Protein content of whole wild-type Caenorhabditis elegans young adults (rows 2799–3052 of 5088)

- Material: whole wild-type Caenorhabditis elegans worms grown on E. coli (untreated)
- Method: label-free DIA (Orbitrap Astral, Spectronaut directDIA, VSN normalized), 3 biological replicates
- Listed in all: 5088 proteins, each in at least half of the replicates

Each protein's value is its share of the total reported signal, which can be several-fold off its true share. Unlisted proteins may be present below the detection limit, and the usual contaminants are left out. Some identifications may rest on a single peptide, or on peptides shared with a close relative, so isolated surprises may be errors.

- vps-20, Charged multivesicular body protein 6 [Q9BL60]  28 ppm
- CELE_F56B3.11, Mitochondrial import inner membrane translocase subunit Tim21 [Q9TXR7]  28 ppm
- sph-1, MARVEL domain-containing protein [O44511]  28 ppm
- vps-2, Charged multivesicular body protein 2a [Q9U2F6]  28 ppm
- rad-8, Reticulon-4-interacting protein 1, mitochondrial [Q4W4Z2]  28 ppm
- CELE_F48A9.2, SH2 domain-containing protein [O01567]  28 ppm
- CELE_T26E3.4, RWD domain-containing protein [O18131]  28 ppm
- san-1, BUB1 N-terminal domain-containing protein [O02053]  28 ppm
- snu-23, Putative zinc finger matrin-type protein snu-23 [P34670]  28 ppm
- F26E4.3, Uncharacterized peptidase C1-like protein F26E4.3 [P90850]  28 ppm
- lcmt-1, Leucine carboxyl methyltransferase 1 [P46554]  28 ppm
- lin-41, Protein lin-41 [Q9U489]  28 ppm
- flor-1, Protein kinase domain-containing protein [O18008]  28 ppm
- rcor-1, REST corepressor rcor-1 [Q95Y41]  28 ppm
- tag-322, Uncharacterized protein [Q18407]  28 ppm
- spk-1, Serine/threonine-protein kinase spk-1 [Q03563]  28 ppm
- CELE_T05E12.3, BTB domain-containing protein [Q9XUR6]  28 ppm
- BE0003N10.1, polyribonucleotide nucleotidyltransferase [Q965N3]  28 ppm
- dnj-17, J domain-containing protein [O62360]  28 ppm
- cni-1, Protein cornichon homolog 1 [Q22361]  28 ppm
- mrpl-39, Mitochondrial Ribosomal Protein, Large [Q4W5T0]  28 ppm
- T25E4.1, Uncharacterized protein T25E4.1 [Q10014]  28 ppm
- nuaf-1, Probable complex I intermediate-associated protein 30, mitochondrial [Q18726]  28 ppm
- mnat-1, CDK-activating kinase assembly factor MAT1 [O17245]  28 ppm
- CELE_W05B5.1, Uncharacterized protein [F5GUH2]  28 ppm
- rpb-9, DNA-directed RNA polymerase II subunit rpb-9 [Q965S0]  28 ppm
- ccdc-55, Nuclear speckle splicing regulatory protein 1 homolog [Q09252]  28 ppm
- puf-11, PUM-HD domain-containing protein [Q8IU00]  28 ppm
- lias-1, Lipoyl synthase, mitochondrial [Q21452]  28 ppm
- dcs-1, m7GpppX diphosphatase [G5EFS4]  28 ppm
- znf-207, BED-type domain-containing protein [Q9U3S8]  28 ppm
- epg-3, Ectopic P granules protein 3 [Q9XWU8]  28 ppm
- mut-16, MUTator [O62011]  28 ppm
- faah-1, Fatty acid amide hydrolase 1 [Q17449]  28 ppm
- CELE_ZC434.9, ShKT domain-containing protein [G3MU29]  28 ppm
- unc-73, CRAL-TRIO domain-containing protein [O61528]  28 ppm
- sel-9, Suppressor/enhancer of lin-12 protein 9 [O17528]  28 ppm
- ncap-1, NECAP PHear domain-containing protein [Q9N489]  28 ppm
- F12F6.7, Probable DNA polymerase delta small subunit [Q19366]  28 ppm
- eelo-1, Early ELOngation arrest [Q9BKQ7]  28 ppm
- C03H5.3, SRF-dependent transcription regulation-associated protein [O16657]  28 ppm
- CELE_F38E9.1, PLCXc domain-containing protein [Q20177]  28 ppm
- mrps-30, Mitochondrial Ribosomal Protein, Small [O61818]  28 ppm
- sig-7, Peptidyl-prolyl cis-trans isomerase sig-7 [G5EEW6]  28 ppm
- dgn-1, Dystroglycan 1 [Q22629]  28 ppm
- exos-2, Exosome complex component RRP4 homolog [Q95XD0]  28 ppm
- unc-34, UNC-34 [G5EG53]  28 ppm
- CELE_T07F8.4, ELM2 domain-containing protein [P91437]  28 ppm
- mdt-4, Mediator of RNA polymerase II transcription subunit 4 [Q23523]  28 ppm
- plk-2, Serine/threonine-protein kinase plk-2 [Q9N2L7]  28 ppm
- CELE_CTEL55X.1, Androgen-induced gene 1 protein [H2KY55]  28 ppm
- rpoa-1, DNA-directed RNA polymerase subunit [G5ED21]  27 ppm
- mup-4, Transmembrane matrix receptor MUP-4 [Q21281]  27 ppm
- F10C2.4, DNA polymerase delta catalytic subunit [P90829]  27 ppm
- CELE_T12B3.3, GP-PDE domain-containing protein [Q9UAW8]  27 ppm
- CELE_ZK973.9, SS18 N-terminal domain-containing protein [Q9N4L9]  27 ppm
- C18B2.4, GRAM domain-containing protein [Q18075]  27 ppm
- wrk-1, Ig-like domain-containing protein [Q5WRR1]  27 ppm
- lgc-34, Neurotransmitter-gated ion-channel ligand-binding domain-containing protein [O17274]  27 ppm
- CELE_K11D12.13, BPTI/Kunitz inhibitor domain-containing protein [Q4R127]  27 ppm
- pbo-1, EF-hand domain-containing protein [Q9N2Y1]  27 ppm
- CELE_F43C9.2, EF-hand domain-containing protein [Q20358]  27 ppm
- suds-3, DUF2040 domain-containing protein [Q564Z8]  27 ppm
- C04G6.4, Protein TIC [Q17636]  27 ppm
- hmg-4, FACT complex subunit SSRP1-A [P41848]  27 ppm
- mrpl-37, Large ribosomal subunit protein mL37 [O18199]  27 ppm
- mre-11, Double-strand break repair protein mre-11 [Q23255]  27 ppm
- pph-6, Serine/threonine-protein phosphatase 6 catalytic subunit [Q09496]  27 ppm
- nrde-3, Nuclear RNAi defective-3 protein [Q21691]  27 ppm
- CELE_F37C4.6, Pyridine nucleotide-disulfide oxidoreductase domain-containing protein 2 [O61196]  27 ppm
- blos-2, Biogenesis of lysosome-related organelles complex 1 subunit 2 [Q95XD3]  27 ppm
- pat-3, Integrin beta pat-3 [Q27874]  27 ppm
- mrpl-20, Mitochondrial Ribosomal Protein, Large [Q9NAG2]  27 ppm
- CELE_Y45F10D.7, WD_REPEATS_REGION domain-containing protein [O62477]  27 ppm
- sid-5, Systemic RNA interference defective protein 5 [Q19443]  27 ppm
- CELE_T01B7.5, Sas10 C-terminal domain-containing protein [Q22046]  27 ppm
- CELE_F28H1.4, MARVEL domain-containing protein [P83386]  27 ppm
- cec-10, Chromo domain-containing protein [Q9N4L7]  27 ppm
- slc-25a21, Mitochondrial 2-oxodicarboxylate carrier [O62347]  27 ppm
- mrpl-22, Large ribosomal subunit protein uL22m [Q9XX18]  27 ppm
- mvb-12, Multivesicular body subunit 12A [Q17687]  27 ppm
- pho-14, Histidine acid phosphatase [O17373]  27 ppm
- CELE_K11D12.7, BPTI/Kunitz inhibitor domain-containing protein [O44622]  27 ppm
- mrpl-55, 39S ribosomal protein L55, mitochondrial [Q9TYJ8]  27 ppm
- cest-17, Carboxylic ester hydrolase [Q21266]  27 ppm
- CELE_H11E01.3, Serine-rich adhesin for platelets [A0A5E4LZG5]  27 ppm
- CELE_Y54G11A.7, Tetratricopeptide repeat protein 38 [Q9XW01]  27 ppm
- rhr-1, Ammonium transporter AmtB-like domain-containing protein [Q22947]  27 ppm
- clip-1, CAP-Gly domain-containing linker protein 1 homolog [P34531]  27 ppm
- lin-10, Protein lin-10 [O17583]  27 ppm
- max-2, Serine/threonine-protein kinase max-2 [G5EGQ3]  27 ppm
- ttc-1, TPR_REGION domain-containing protein [O44951]  27 ppm
- mog-4, Probable pre-mRNA-splicing factor ATP-dependent RNA helicase mog-4 [O45244]  27 ppm
- swan-2, WD_REPEATS_REGION domain-containing protein [Q93759]  27 ppm
- F29A7.6, Protein F29A7.6 [O16207]  27 ppm
- apb-3, AP-3 complex subunit beta [O45718]  27 ppm
- CELE_T20G5.9, Partner of Y14 and mago [Q22615]  27 ppm
- C29E4.12, Protein FMC1 homolog [Q8MNU8]  27 ppm
- pqn-41, Polyglutamine-repeat protein pqn-41 [C7IVR4]  27 ppm
- fbxa-64, F-box domain-containing protein [P91522]  27 ppm
- C08F8.9, Uncharacterized protein [Q7YX96]  27 ppm
- C16A11.5, RING-type domain-containing protein [A0A1X7RBK7]  27 ppm
- cyp-31a2, CYtochrome P450 family [G5EGT6]  27 ppm
- cgr-1, CRAL-TRIO domain-containing protein [Q22824]  27 ppm
- CELE_D2096.11, GAR domain-containing protein [Q19011]  27 ppm
- moc-1, MoaB/Mog domain-containing protein [G5EGH2]  27 ppm
- nrf-5, Nose resistant to fluoxetine protein 5 [Q93796]  27 ppm
- sec-3, Exocyst complex component 1 [Q20678]  27 ppm
- aatf-1, Protein BFR2 [Q9GUM5]  27 ppm
- mig-22, Chondroitin sulfate synthase mig-22 [P45895]  27 ppm
- stdh-1, Putative steroid dehydrogenase 1 [Q17703]  27 ppm
- ipmk-1, Kinase [O62519]  27 ppm
- dnbp-1, SH3 domain-containing GRB2-like protein [G5ECK4]  27 ppm
- CELE_Y45F3A.9, rRNA methyltransferase 1, mitochondrial [Q9XWY8]  27 ppm
- mrps-24, Small ribosomal subunit protein uS3m [Q688C0]  27 ppm
- puf-5, Pumilio domain-containing protein 5 [Q20757]  27 ppm
- efhd-1, EF-hand domain-containing protein [Q9U2A6]  27 ppm
- C27B7.9, INSulin related [Q7YTR9]  27 ppm
- aps-1, AP complex subunit sigma [O16369]  27 ppm
- spd-1, Protein regulator of cytokinesis 1 [G5ED58]  27 ppm
- B0336.13, Transcription initiation factor IIA small chain homolog [Q9BIB4]  27 ppm
- B0281.3, RING-type domain-containing protein [O16614]  27 ppm
- ugt-58, Putative UDP-glucuronosyltransferase ugt-58 [Q20086]  27 ppm
- msh-6, DNA mismatch repair protein [Q9N3T8]  27 ppm
- CELE_T16G1.7, CHK kinase-like domain-containing protein [Q9U368]  27 ppm
- let-504, NF-kappa-B-activating protein C-terminal domain-containing protein [Q966L6]  27 ppm
- nuc-1, Deoxyribonuclease-2 [Q17778]  26 ppm
- acs-1, Medium-chain acyl-CoA ligase ACSF2, mitochondrial [Q9UAV8]  26 ppm
- C25H3.7, GST_C_6 domain-containing protein [Q8MQC1]  26 ppm
- CELE_F13B12.6, SH2 domain-containing protein [K8ESG0]  26 ppm
- B0207.6, GPN-loop GTPase 2 [O01426]  26 ppm
- C34E10.10, rRNA-processing protein UTP23 homolog [Q95QS4]  26 ppm
- C56G2.3, Uncharacterized protein C56G2.3 [Q09287]  26 ppm
- R05D3.9/R05D3.10, Uncharacterized protein R05D3.9 [P34542]  26 ppm
- CELE_Y62H9A.5, Conserved secreted protein [Q9XWS6]  26 ppm
- CELE_Y66D12A.19, ArgoN domain-containing protein [Q95PZ6]  26 ppm
- gpx-1, Glutathione peroxidase 1 [O02621]  26 ppm
- C37H5.5, Nucleolar complex protein 3 homolog [P91136]  26 ppm
- sart-3, Spliceosome associated factor 3, U4/U6 recycling protein [Q17430]  26 ppm
- C17G10.1, uS12 prolyl 3-hydroxylase [Q09973]  26 ppm
- CELE_Y39B6A.3, Iron-sulfur cluster assembly 1 homolog, mitochondrial [A5HWB2]  26 ppm
- baf-1, Barrier-to-autointegration factor 1 [Q03565]  26 ppm
- gst-13, Glutathione S-transferase [Q22814]  26 ppm
- lntl-1, LIN-24 (Twenty-four) Like [H2KYP1]  26 ppm
- C05D9.9, TransThyretin-Related family domain [H2KYG6]  26 ppm
- CELE_K03B4.1, Seryl-tRNA synthetase [Q21174]  26 ppm
- oig-2, Ig-like domain-containing protein [Q9XWM1]  26 ppm
- heh-1, Putative protein heh-1 [O17271]  26 ppm
- tsr-2, Pre-rRNA-processing protein TSR2 homolog [Q2HQJ8]  26 ppm
- cpna-3, VWFA domain-containing protein [Q17559]  26 ppm
- haf-4, ABC-type antigen peptide transporter [Q9TZD9]  26 ppm
- npp-23, WD_REPEATS_REGION domain-containing protein [Q17872]  26 ppm
- prp-39, Pre-mRNA-processing factor 39 [Q22961]  26 ppm
- cku-70, Ku domain-containing protein [Q9U2D2]  26 ppm
- inx-14, Innexin-14 [O62136]  26 ppm
- memo-1, Protein memo-1 homolog [Q22915]  26 ppm
- aak-2, 5'-AMP-activated protein kinase catalytic subunit alpha-2 [Q95ZQ4]  26 ppm
- acl-7, Dihydroxyacetone phosphate acyltransferase [G5EFP8]  26 ppm
- cku-80, ATP-dependent DNA helicase II subunit 2 [Q21829]  26 ppm
- trcs-2, TRansport of membrane to Cell Surface [Q22047]  26 ppm
- vps-37, VPS37 C-terminal domain-containing protein [O44158]  26 ppm
- ppfr-1, Serine/threonine-protein phosphatase 4 regulatory subunit 1 [G5ECH5]  26 ppm
- CELE_Y95D11A.1, Large ribosomal subunit protein mL52 [Q9U1P7]  26 ppm
- dhs-1, Retinol dehydrogenase 12-like [P91013]  26 ppm
- CELE_Y54E2A.4, Activating signal cointegrator 1 complex subunit 3 [Q9XWI1]  26 ppm
- CELE_M04F3.4, EF-hand domain-containing protein [Q95Y96]  26 ppm
- idpc-3, Intrinsically Disordered Protein, class C [Q5FC67]  26 ppm
- CELE_H34I24.2, CUB domain-containing protein [O76672]  26 ppm
- chmp-7, Charged multivesicular body protein 7 [Q22718]  26 ppm
- gtf-2f2, General transcription factor IIF subunit 2 [Q8MYM8]  26 ppm
- rbm-26, C3H1-type domain-containing protein [A0A2K5ATS7]  26 ppm
- CELE_K02F6.7, Tudor domain-containing protein [O16628]  26 ppm
- ttr-31, Transthyretin-like family protein [Q93805]  26 ppm
- CELE_M05D6.2, T-complex protein 11-like protein 1 [G5ECL1]  26 ppm
- CELE_Y39B6A.10, Uncharacterized protein [Q9NET7]  26 ppm
- CELE_Y7A5A.1, FAD-binding PCMH-type domain-containing protein [Q9XVZ2]  26 ppm
- gly-4, Polypeptide N-acetylgalactosaminyltransferase 4 [Q8I136]  26 ppm
- rpb-11, Probable DNA-directed RNA polymerase II subunit RPB11 [Q9XVH6]  26 ppm
- col-10, Cuticle collagen 10 [Q17460]  26 ppm
- gln-6, glutamine synthetase [O02225]  26 ppm
- moag-4, Modifier of protein aggregation 4 [Q9BKU8]  26 ppm
- atg-5, Autophagy-related protein 5 [Q3V5I7]  26 ppm
- mdt-19, Mediator of RNA polymerase II transcription subunit 19 [Q9N4F2]  26 ppm
- CELE_F18H3.1, SPRY domain-containing protein 7 [Q19577]  26 ppm
- Y48A5A.1, Protein SHQ1 homolog [Q9TYM6]  26 ppm
- CELE_F54D5.3, NIM-2 protein [Q20769]  26 ppm
- nprt-1, Nicotinate phosphoribosyltransferase [Q95XX1]  26 ppm
- CELE_T25B2.2, Uncharacterized protein [H2KZ74]  26 ppm
- zen-4, Kinesin-like protein [Q8MQ03]  26 ppm
- rsd-3, ENTH domain-containing protein [Q18453]  26 ppm
- CELE_VC5.2, Laminin EGF-like domain-containing protein [Q9TYU4]  26 ppm
- clec-65, C-type lectin domain-containing protein [O45443]  26 ppm
- wve-1, Wiskott-Aldrich syndrome protein family member [Q9XVK6]  26 ppm
- rpb-5, DNA-directed RNA polymerases I, II, and III subunit RPABC1 [Q9N5K2]  26 ppm
- ZK632.12, Uncharacterized protein ZK632.12 [P34657]  26 ppm
- rsr-2, SRRM2 protein homolog rsr-2 [Q9U213]  26 ppm
- CELE_W04B5.3, Galectin [H2KZL0]  26 ppm
- pole-2, Probable DNA polymerase epsilon subunit 2 [Q19196]  26 ppm
- icp-1, Incenp-like protein ICP-1 [G5EE37]  26 ppm
- pole-4, Transcription factor CBF/NF-Y/archaeal histone domain-containing protein [Q9NAC5]  26 ppm
- ain-2, ALG-1 [H2KY58]  26 ppm
- aha-1, Aryl hydrocarbon receptor nuclear translocator homolog [O02219]  26 ppm
- cgp-1, GTP-binding protein cgp-1 [Q18905]  26 ppm
- CELE_Y105C5B.15, Purple acid phosphatase [Q9U309]  26 ppm
- CELE_W02H5.8, Triokinase/FMN cyclase [Q9N5C4]  26 ppm
- let-502, Rho-associated protein kinase let-502 [P92199]  26 ppm
- unc-132, NadR/Ttd14 AAA domain-containing protein [O01619]  26 ppm
- grsp-3, Glycine Rich Secreted Protein [Q18444]  25 ppm
- dve-1, Homeobox protein dve-1 [Q86MI0]  25 ppm
- nape-2, N-acyl-phosphatidylethanolamine-hydrolyzing phospholipase D 2 [Q965X9]  25 ppm
- nuaf-3, NADH dehydrogenase [ubiquinone] 1 alpha subcomplex assembly factor 3 [Q93931]  25 ppm
- gst-4, Glutathione S-transferase 4 [Q21355]  25 ppm
- par-6, Partitioning defective protein 6 [Q9NAN2]  25 ppm
- kcc-2, K+/Cl-Cotransporter [H2KZC3]  25 ppm
- lex-1, Tat-binding homolog 7 [P54816]  25 ppm
- dnj-2, DnaJ homolog dnj-2 [Q17433]  25 ppm
- F42H10.6, Putative esterase F42H10.6 [P34419]  25 ppm
- feh-1, Protein Fe65 homolog [Q9BKZ9]  25 ppm
- far-7, Fatty Acid/Retinol binding protein [Q9TZ51]  25 ppm
- CELE_Y66D12A.6, Uncharacterized protein [Q9BI39]  25 ppm
- CELE_F45D11.11, F-box domain-containing protein [A0A0S4XR53]  25 ppm
- CELE_T10B5.3, Small-subunit processome Utp12 domain-containing protein [O76407]  25 ppm
- wapl-1, Wings apart-like protein homolog 1 [H2L0H5]  25 ppm
- CELE_T03G6.3, glycerophosphocholine cholinephosphodiesterase [Q22129]  25 ppm
- C24G6.8, Probable peptidyl-tRNA hydrolase 2 [O76387]  25 ppm
- mrps-11, Ribosomal protein S11 [Q23155]  25 ppm
- CELE_Y54E10BR.2, ADP-ribosylation factor-related protein 1 [Q9N3C8]  25 ppm
- CELE_Y73B6BL.27, CS domain-containing protein [Q9GUE9]  25 ppm
- B0513.4, Transposase [O45227]  25 ppm
- madd-3, Probable dual specificity protein kinase madd-3 [G5EDB2]  25 ppm
- adpr-1, WD and tetratricopeptide repeats protein 1 [Q4W5Q8]  25 ppm
- B0272.4, Uncharacterized protein B0272.4 [P41942]  25 ppm
- ufd-2, Ubiquitin conjugation factor E4 ufd-2 [Q09349]  25 ppm
- ubh-3, Ubiquitin carboxyl-terminal hydrolase [Q965V9]  25 ppm
- CELE_Y49E10.4, Protein disulfide-isomerase [Q9XTU8]  25 ppm
- dpy-26, Condensin complex subunit dpy-26 [G5EGE9]  25 ppm
- lsm-8, U6 snRNA-associated Sm-like protein LSm8 [Q95XD4]  25 ppm
- kbp-2, Mediator of RNA polymerase II transcription subunit 21 [Q8MNT1]  25 ppm
- znf-593, Zinc finger protein 593 homolog [Q9U239]  25 ppm
- C06E1.9, Uncharacterized protein C06E1.9 [P34304]  25 ppm
- nol-14, Nucleolar protein 14 [Q9N3Q9]  25 ppm
- CELE_K02C4.5, FCH domain-containing protein [Q8I4H7]  25 ppm
- aagr-1, P-type domain-containing protein [Q19004]  25 ppm
- mep-1, MOG interacting and ectopic P-granules protein 1 [Q21502]  25 ppm
- lys-8, LYSozyme [Q09975]  25 ppm
- usp-39, ubiquitinyl hydrolase 1 [O44787]  25 ppm
- sqv-1, UDP-glucuronate decarboxylase [G5EF65]  25 ppm
- cmtr-1, Cap-specific mRNA (nucleoside-2'-O-)-methyltransferase 1 [Q9NAA5]  25 ppm
- CELE_E01A2.1, GCS light chain [A9CZN9]  25 ppm
- cwf-19L1, CWF19-like protein 1 homolog [O16216]  25 ppm
- CELE_F42F12.4, Acireductone dioxygenase [Q20340]  25 ppm
- CELE_Y54F10AR.1, Phosphatidylinositol transfer protein [Q965T2]  25 ppm
- thn-2, Pathogenesis-related protein 5-like [Q19876]  25 ppm
- cdd-1, Cytidine deaminase [Q22922]  25 ppm